**Defective in germ line development protein 3 (gld-3) in Caenorhabditis elegans**

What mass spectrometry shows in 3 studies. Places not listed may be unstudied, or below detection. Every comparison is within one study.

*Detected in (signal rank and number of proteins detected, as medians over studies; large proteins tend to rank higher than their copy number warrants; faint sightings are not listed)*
- young adult — no. 2400 of 5400 (1 study)

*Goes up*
- young adult Caenorhabditis elegans worms | vhl-1(ok161) mutant vs wild type | 5.3x (n=3)

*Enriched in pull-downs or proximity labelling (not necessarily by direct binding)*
- anti-GFP pull-downs from embryos of Caenorhabditis elegans | MEG-1::GFP pull-down vs untagged N2 control | 4.3x (n=2)
- oligo(dT) pull-downs from young adult wild-type Caenorhabditis elegans worms | UV-crosslinked vs non-crosslinked oligo(dT) capture, wild type | quantified only in WT crosslinked (n=2)
- oligo(dT) pull-downs from young adult vhl-1(ok161) mutant Caenorhabditis elegans worms | UV-crosslinked vs non-crosslinked oligo(dT) capture, vhl-1(ok161) mutant | quantified only in vhl-1 crosslinked (n=2)